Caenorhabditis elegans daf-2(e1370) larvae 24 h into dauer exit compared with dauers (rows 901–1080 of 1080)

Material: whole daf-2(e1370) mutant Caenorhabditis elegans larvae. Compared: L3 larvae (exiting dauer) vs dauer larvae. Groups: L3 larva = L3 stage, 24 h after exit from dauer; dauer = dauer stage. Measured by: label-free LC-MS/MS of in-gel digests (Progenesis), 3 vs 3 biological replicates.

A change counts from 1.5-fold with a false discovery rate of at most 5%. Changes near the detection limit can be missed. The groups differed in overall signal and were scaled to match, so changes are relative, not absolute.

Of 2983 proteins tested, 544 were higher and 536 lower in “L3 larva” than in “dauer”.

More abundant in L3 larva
dap-3 (Mammalian cell Death Associated Protein related) — 2.7x
emc-1 (EMC Endoplasmic Membrane protein Complex (Yeast EMC) homolog) — 2.7x
spg-7 (AFG3-like protein spg-7) — 2.6x
rplp-2.1 (Large ribosomal subunit protein P2) — 2.6x
stt-3 (Dolichyl-diphosphooligosaccharide--protein glycosyltransferase subunit stt-3) — 2.6x
elo-6 (Long chain fatty acid elongase 6) — 2.6x
uso-1 (USO1 (Yeast transport protein) homolog) — 2.6x
CELE_T09B4.8 (Alanine--glyoxylate aminotransferase 2, mitochondrial) — 2.5x
pmt-2 (Phosphoethanolamine N-methyltransferase 2) — 2.5x
Y43F8C.13 (Nucleoside hydrolase) — 2.5x
eif-3.E (Eukaryotic translation initiation factor 3 subunit E) — 2.5x
mma-1 (Leucine-rich PPR motif-containing protein, mitochondrial) — 2.5x
Y92H12BR.3 (Uncharacterized protein Y92H12BR.3) — 2.5x
rplp-1 (Large ribosomal subunit protein P1) — 2.4x
mboa-6 (Lysophospholipid acyltransferase 5) — 2.4x
C34C12.8 (GrpE protein homolog, mitochondrial) — 2.4x
CELE_Y71H10B.1 (Cytosolic purine 5'-nucleotidase) — 2.4x
gale-1 (UDP-glucose 4-epimerase) — 2.4x
pab-2 (Polyadenylate-binding protein) — 2.4x
vha-5 (V-type proton ATPase 116 kDa subunit a 2) — 2.4x
dsc-4 (Microsomal triglyceride transfer protein homolog) — 2.4x
lars-1 (Leucine--tRNA ligase) — 2.3x
C44E4.4 (Lupus La protein) — 2.3x
C06A8.3 (SXP/RAL-2 family protein Ani s 5-like cation-binding domain-containing protein) — 2.3x
CELE_F09F7.4 (3-hydroxyisobutyryl-CoA hydrolase, mitochondrial) — 2.3x
ostd-1 (Dolichyl-diphosphooligosaccharide--protein glycosyltransferase subunit 2) — 2.3x
rla-2 (Ribosomal protein, Large subunit, Acidic (P1)) — 2.3x
pat-3 (Integrin beta pat-3) — 2.3x
acbp-3 (Acyl-CoA-binding protein homolog 3) — 2.3x
ribo-1 (Dolichyl-diphosphooligosaccharide--protein glycosyltransferase subunit 1) — 2.3x
dnj-29 (DNaJ domain (Prokaryotic heat shock protein)) — 2.3x
fib-1 (rRNA 2'-O-methyltransferase fibrillarin) — 2.3x
CELE_T28D6.6 (Developmentally-regulated GTP-binding protein 1) — 2.3x
eef-1B.2 (Probable elongation factor 1-beta/1-delta 2) — 2.2x
rplp-0 (Large ribosomal subunit protein uL10) — 2.2x
dnj-12 (DNaJ domain (Prokaryotic heat shock protein)) — 2.2x
hsp-75 (Heat Shock Protein) — 2.2x
rps-19 (Small ribosomal subunit protein eS19) — 2.2x
CELE_Y57A10A.23 (Thioredoxin domain-containing protein) — 2.2x
hpo-18 (ATP synthase subunit epsilon, mitochondrial) — 2.2x
qars-1 (Probable glutamine--tRNA ligase) — 2.2x
eef-1G (Probable elongation factor 1-gamma) — 2.2x
CELE_R12E2.13 (MIR domain-containing protein) — 2.1x
ugt-22 (UDP-glucuronosyltransferase) — 2.1x
cyn-6 (Peptidyl-prolyl cis-trans isomerase 6) — 2.1x
rps-5 (Small ribosomal subunit protein uS7) — 2.1x
rack-1 (Small ribosomal subunit protein RACK1) — 2.1x
rps-20 (Ribosomal Protein, Small subunit) — 2.1x
rps-12 (Small ribosomal subunit protein eS12) — 2.1x
nra-4 (Nicotinic receptor-associated protein 4) — 2.1x
trap-2 (Translocon-associated protein subunit beta) — 2.1x
trap-4 (TRanslocon-Associated Protein) — 2.1x
eftu-2 (Elongation Factor TU family) — 2x
vgln-1 (ViGiLN homolog) — 2x
gcn-1 (GCN (Yeast General Control Nondrepressible) homolog) — 2x
cif-1 (COP9/Signalosome and eIF3 complex-shared subunit 1) — 2x
tct-1 (Translationally-controlled tumor protein homolog) — 2x
ogdh-2 (Probable 2-oxoadipate dehydrogenase complex component E1 homolog) — 2x
pab-1 (Polyadenylate-binding protein) — 2x
rps-3 (Small ribosomal subunit protein uS3) — 2x
ahcy-1 (Adenosylhomocysteinase) — 2x
abce-1 (ABC transporter, class E) — 1.9x
iars-1 (Isoleucine--tRNA ligase, cytoplasmic) — 1.9x
CELE_T14G8.3 (Uncharacterized protein) — 1.9x
unc-45 (UNC-45) — 1.9x
gst-26 (Glutathione S-Transferase) — 1.9x
rps-0 (Small ribosomal subunit protein uS2) — 1.9x
eif-3.B (Eukaryotic translation initiation factor 3 subunit B) — 1.9x
cdr-2 (CaDmium Responsive) — 1.9x
dhs-28 (DeHydrogenases, Short chain) — 1.9x
rps-27A (Ubiquitin-like protein 1-ribosomal protein eS31 fusion protein) — 1.9x
gst-27 (Glutathione S-Transferase) — 1.9x
CELE_Y39E4A.3 (2-oxoisovalerate dehydrogenase subunit alpha) — 1.9x
vha-14 (V-type proton ATPase subunit D) — 1.9x
ftn-2 (Ferritin) — 1.9x
rps-28 (Small ribosomal subunit protein eS28) — 1.8x
let-767 (Very-long-chain 3-oxooacyl-coA reductase let-767) — 1.8x
CELE_Y37E3.10 (Eukaryotic translation initiation factor 2 subunit 1) — 1.8x
rps-21 (Small ribosomal subunit protein eS21) — 1.8x
act-5 (Actin) — 1.8x
lec-9 (Galectin) — 1.7x
rps-17 (Small ribosomal subunit protein eS17) — 1.7x
crt-1 (Calreticulin) — 1.7x
ola-1 (Obg-like ATPase 1) — 1.7x
egl-45 (Eukaryotic translation initiation factor 3 subunit A) — 1.7x
imb-3 (IMportin Beta family) — 1.7x
rps-10 (Ribosomal Protein, Small subunit) — 1.7x
phb-1 (Mitochondrial prohibitin complex protein 1) — 1.6x
rop-1 (RNA-binding protein RO60) — 1.6x
pdi-6 (Protein disulfide-isomerase A6 homolog) — 1.6x
inf-1 (Eukaryotic initiation factor 4A) — 1.5x

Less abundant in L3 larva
ech-4 (Enoyl-CoA Hydratase) — 2.4x
cpr-6 (Cysteine PRotease related) — 2.4x
raga-1 (RAs-related GTP-binding protein A) — 2.4x
attf-2 (AT hook Transcription Factor family) — 2.4x
cpz-1 (Cathepsin Z-1) — 2.4x
ufd-1 (Ubiquitin fusion degradation protein 1 homolog) — 2.4x
rnh-1.0 (ribonuclease H) — 2.4x
cox-6A (Cytochrome c oxidase subunit 6A, mitochondrial) — 2.3x
lmn-1 (Lamin-1) — 2.3x
mec-7 (Tubulin beta-1 chain) — 2.3x
cpl-1 (Cathepsin L-like) — 2.3x
CELE_ZC247.1 (63 kDa sperm flagellar membrane protein) — 2.3x
mif-1 (MIF (Macrophage migration Inhibitory Factor) related) — 2.3x
K02D10.1 (Putative NipSnap protein K02D10.1) — 2.3x
CELE_W10C8.5 (arginine kinase) — 2.3x
F38B2.4 (Adenylate kinase isoenzyme 1) — 2.3x
ttr-15 (Transthyretin-like protein 15) — 2.3x
dyn-1 (Dynamin) — 2.3x
gst-36 (Probable glutathione S-transferase gst-36) — 2.3x
unc-54 (Myosin-4) — 2.3x
T25B9.9 (6-phosphogluconate dehydrogenase, decarboxylating) — 2.2x
lap-2 (Putative aminopeptidase W07G4.4) — 2.2x
acdh-3 (Acyl CoA DeHydrogenase) — 2.2x
paic-1 (Probable multifunctional protein ADE2) — 2.2x
C02D5.4 (Glutathione S-transferase omega) — 2.2x
ctc-2 (Cytochrome c oxidase subunit 2) — 2.2x
unc-15 (Paramyosin) — 2.2x
lec-5 (Galectin) — 2.2x
got-1.2 (Aspartate aminotransferase, cytoplasmic) — 2.2x
acs-11 (Fatty Acid CoA Synthetase family) — 2.2x
mlc-1 (Myosin regulatory light chain 1) — 2.2x
usp-5 (Ubiquitin carboxyl-terminal hydrolase) — 2.2x
dhs-3 (Protein dhs-3) — 2.2x
npl-4.1/npl-4.2 (Nuclear protein localization protein 4 homolog 1) — 2.1x
CELE_Y48C3A.3 (Failed axon connections homolog) — 2.1x
acdh-10 (Probable medium-chain specific acyl-CoA dehydrogenase 10, mitochondrial) — 2.1x
guk-1 (GUanylate Kinase) — 2.1x
adh-5 (Alcohol dehydrogenase class-3) — 2.1x
got-2.2 (Aspartate aminotransferase) — 2.1x
mtch-1 (MiTochondrial Carrier Homolog) — 2.1x
pfn-3 (Profilin-3) — 2.1x
plst-1 (PLaSTin (Actin bundling protein) homolog) — 2.1x
ubc-18 (Ubiquitin-conjugating enzyme E2 ubc-18) — 2.1x
alh-4 (Aldehyde dehydrogenase) — 2.1x
pfn-1 (Profilin-1) — 2.1x
zig-12 (2 (Zwei) IG domain protein) — 2.1x
gst-28 (Glutathione S-Transferase) — 2.1x
acdh-7 (Acyl CoA DeHydrogenase) — 2.1x
hip-1 (Hsp-70 Interacting Protein homolog) — 2x
CELE_K07E3.4 (formate--tetrahydrofolate ligase) — 2x
sucl-1 (Succinate--CoA ligase [ADP/GDP-forming] subunit alpha, mitochondrial) — 2x
unc-60 (Actin-depolymerizing factor 2, isoform c) — 2x
marb-1 (Mitochondrial Associated RiBonuclease homolog) — 2x
alh-3 (10-formyltetrahydrofolate dehydrogenase) — 2x
ech-6 (Probable enoyl-CoA hydratase, mitochondrial) — 2x
cyn-3 (Peptidyl-prolyl cis-trans isomerase 3) — 2x
prdx-3 (Probable peroxiredoxin prdx-3) — 2x
dpf-5 (Dipeptidyl Peptidase Four (IV) family) — 2x
sod-1 (Superoxide dismutase [Cu-Zn]) — 2x
rmd-2 (Regulator of Microtubule Dynamics) — 2x
pam-1 (Puromycin-sensitive aminopeptidase) — 2x
CELE_Y48G10A.1 (S-formylglutathione hydrolase) — 1.9x
del-6 (DEgenerin Like) — 1.9x
cpt-2 (Carnitine Palmitoyl Transferase) — 1.9x
epn-1 (EPsiN (Endocytic protein) homolog) — 1.9x
CELE_Y71H2AM.5 (Cytochrome oxidase c subunit VIb) — 1.9x
lin-40 (DIOX_N domain-containing protein) — 1.9x
dpt-1 (Dipeptidyl Peptidase Three) — 1.9x
pbs-1 (Proteasome subunit beta type) — 1.9x
CELE_F57H12.6 (DUF148 domain-containing protein) — 1.9x
ech-5 (Enoyl-CoA Hydratase) — 1.9x
acp-6 (ACid Phosphatase family) — 1.9x
acaa-2 (ACetyl-CoA Acyltransferase 2 homolog) — 1.8x
lbp-2 (Fatty acid-binding protein homolog 2) — 1.8x
hprt-1 (Hypoxanthine PhosphoRibosylTransferase homolog) — 1.8x
gst-5 (Probable glutathione S-transferase 5) — 1.8x
lbp-9 (Lipid Binding Protein) — 1.8x
F27D4.1 (Probable electron transfer flavoprotein subunit alpha, mitochondrial) — 1.8x
dnpp-1 (Aspartyl aminopeptidase) — 1.8x
pbs-5 (Proteasome subunit pbs-5) — 1.8x
ftt-2 (14-3-3-like protein 2) — 1.8x
sip-1 (Stress-induced protein 1) — 1.8x
fkb-2 (Peptidyl-prolyl cis-trans isomerase) — 1.7x
tpp-2 (Tripeptidyl-peptidase 2) — 1.7x
pud-2.1 (Protein Up-regulated in Daf-2(Gf)) — 1.7x
CELE_F23C8.5 (Electron transfer flavoprotein subunit beta) — 1.7x
pud-1.2 (Protein Up-regulated in Daf-2(Gf)) — 1.7x
map-2 (Methionine aminopeptidase 2) — 1.6x
CELE_Y71H2AM.11 (Peptidase M20 dimerisation domain-containing protein) — 1.6x